Cytochrome c oxidase subunit 2 (MT-CO2), Sus scrofa

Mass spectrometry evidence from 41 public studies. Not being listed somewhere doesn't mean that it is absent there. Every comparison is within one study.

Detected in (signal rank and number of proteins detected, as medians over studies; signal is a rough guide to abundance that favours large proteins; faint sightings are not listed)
- cecum: rank 55 of 3500 (1 study)
- proximal colon: rank 57 of 3500 (1 study)
- heart left ventricle: rank 71 of 2400 (2 studies, 49 to 93)
- heart: rank 68 of 1700 (3 studies, 36 to 140)
- duodenum: rank 120 of 3500 (1 study)
- sperm: rank 84 of 1700 (1 study)
- distal colon: rank 120 of 3200 (1 study)
- kidney: rank 140 of 3300 (1 study)
- pancreatic ductal organoids: rank 250 of 8300 (1 study)
- caudate nucleus: rank 220 of 5100 (1 study)
- pancreas: rank 250 of 6500 (2 studies, 240 to 260)
- jejunum: rank 190 of 3500 (1 study)
- stomach pylorus: rank 180 of 3000 (1 study)
- skeletal muscle: rank 150 of 1800 (4 studies, 110 to 500)
- skeletal muscle (thigh): rank 160 of 1700 (1 study)
- skeletal muscle (upper arm): rank 170 of 1600 (1 study)
- liver: rank 270 of 3700 (2 studies, 99 to 440)
- glomerulus: rank 170 of 1400 (1 study)
- ileum: rank 280 of 3300 (1 study)
- cerebral cortex: rank 360 of 4600 (1 study)
- sperm: rank 210 of 1500 (2 studies, 87 to 340)
- breast: rank 260 of 2200 (1 study)
- lung: rank 410 of 4600 (1 study)
- bladder urothelium: rank 130 of 490 (1 study)
- anterior pituitary cells: rank 490 of 6400 (1 study)
- vocal fold: rank 290 of 1600 (1 study)
- jejunum: rank 270 of 1300 (1 study)
- biceps femoris muscle: rank 250 of 910 (1 study)
- lung: rank 630 of 4200 (2 studies, 320 to 940)
- jejunum (Sus scrofa domesticus with Porcine epidemic diarrhea virus): rank 370 of 1300 (1 study)
- triceps brachii muscle: rank 330 of 950 (1 study)
- retina: rank 210 of 390 (2 studies, 88 to 340)
- stomach fundus: rank 540 of 2400 (1 study)
- adenohypophysis: rank 610 of 2600 (1 study)
- skeletal muscle: rank 340 of 780 (1 study)
- lung lower lobe: rank 710 of 3200 (1 study)
- lung upper lobe: rank 740 of 2900 (1 study)
- artery: rank 690 of 2100 (1 study)
- peripheral blood mononuclear cells: rank 820 of 2800 (1 study)
- IPEC-J2 cells (Sus scrofa with Salmonella enterica): rank 730 of 2100 (1 study)
- granulosa cells: rank 990 of 3700 (2 studies, 320 to 1700)
- IPEC-J2 cells: rank 760 of 2000 (1 study)
- airway leukocytes: rank 1000 of 2400 (1 study)
- fermented sausage (Sus scrofa with Lactococcus lactis): rank 960 of 1900 (1 study)
- endometrium: rank 2000 of 5100 (1 study)

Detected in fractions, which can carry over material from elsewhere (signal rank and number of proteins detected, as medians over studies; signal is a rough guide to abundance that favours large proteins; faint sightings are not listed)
- gastric parietal cells, stimulation-associated vesicles: rank 67 of 2400 (1 study)
- gastric parietal cells, tubulovesicles: rank 95 of 2400 (1 study)
- liver, microsomes: rank 180 of 1000 (2 studies, 15 to 350)
- artery, decellularized extracellular matrix: rank 360 of 2400 (1 study)
- liver, microsomes: rank 380 of 1600 (1 study)

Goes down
- PEDV infection vs uninfected control [jejunum of 7-day-old piglets]: 1.6-fold (n=7)
- postnatal day 28 vs adult [liver microsomes of Göttingen minipigs]: 3-fold (n=4)
- postnatal day 7 vs adult [liver microsomes of Göttingen minipigs]: 2.3-fold (n=4)
- postnatal day 3 vs adult [liver microsomes of Göttingen minipigs]: 3.8-fold (n=4)
- postnatal day 1 vs adult [liver microsomes of Göttingen minipigs]: 3.7-fold (n=4)
- gestational day 108 vs adult [liver microsomes of Göttingen minipigs]: 4.5-fold (n=4)
- DMD exon 52 deletion vs wild type, younger than 1 week [skeletal muscle of domestic pigs]: 3-fold (n=4)